## Twisted gastrulation BMP signaling modulator 1 (Twsg1) in Cricetulus griseus

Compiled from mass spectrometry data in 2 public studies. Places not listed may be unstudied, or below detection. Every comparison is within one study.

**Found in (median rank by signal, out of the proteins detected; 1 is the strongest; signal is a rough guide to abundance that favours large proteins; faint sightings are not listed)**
  CHO-K1 cells; no. 1800 of 5000 (2 studies, 1100 to 2500)
  CHO-K1GS cells; no. 2600 of 4700 (1 study)

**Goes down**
  stationary phase (168 h) vs exponential growth phase (96 h) [non-antibody-producing CHO-K1GS cells grown in shake-flask culture]: 5.2× (n=4)